Macaca mulatta PHGDH – D-3-phosphoglycerate dehydrogenase

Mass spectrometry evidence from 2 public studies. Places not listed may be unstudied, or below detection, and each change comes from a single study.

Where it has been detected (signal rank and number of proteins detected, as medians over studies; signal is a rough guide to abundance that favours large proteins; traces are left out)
- pancreas — no. 230 of 5300 (1 study)
- kidney — no. 260 of 5900 (1 study)
- liver — no. 300 of 4900 (1 study)
- skin of back — no. 330 of 5300 (1 study)
- hypothalamus — no. 420 of 6100 (1 study)
- thymus — no. 520 of 6800 (1 study)
- hippocampus — no. 490 of 5800 (1 study)
- supramarginal gyrus — no. 600 of 6200 (1 study)
- superior temporal gyrus — no. 660 of 6000 (1 study)
- frontal pole — no. 750 of 6000 (1 study)
- dorsolateral prefrontal cortex — no. 390 of 1100 (1 study)
- facial skin — no. 710 of 3400 (1 study)
- entorhinal cortex — no. 480 of 1300 (1 study)
- primary visual cortex — no. 480 of 1200 (1 study)
- thyroid gland — no. 1000 of 5000 (1 study)
- ovary — no. 1100 of 4400 (1 study)
- fallopian tube — no. 1300 of 6400 (1 study)
- uterus — no. 1300 of 4800 (1 study)
- stomach — no. 1600 of 6600 (1 study)
- pituitary gland — no. 1800 of 7200 (1 study)
- spleen — no. 2400 of 6400 (1 study)
- lung — no. 2400 of 6200 (1 study)
- aortic arch — no. 2200 of 4800 (1 study)
- femoral artery — no. 1900 of 3500 (1 study)
- duodenum — no. 2700 of 5900 (1 study)
- carotid artery — no. 2400 of 4500 (1 study)
- cecum — no. 2900 of 6500 (1 study)
- adrenal gland — no. 4100 of 7100 (1 study)
- ileocecum — no. 3600 of 5300 (1 study)